LOC100811095 (UDP-glucuronate decarboxylase), Glycine max [I1LKW7]

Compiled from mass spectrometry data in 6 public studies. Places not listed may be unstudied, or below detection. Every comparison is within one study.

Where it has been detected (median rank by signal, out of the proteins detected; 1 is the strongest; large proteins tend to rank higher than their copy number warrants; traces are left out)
root	no. 260 of 5500 (1 study)
radicle	no. 400 of 3100 (1 study)
alternative protein food	no. 1200 of 4300 (1 study)
seed	no. 1400 of 3500 (1 study)
leaf	no. 1700 of 4500 (2 studies, 250 to 3200)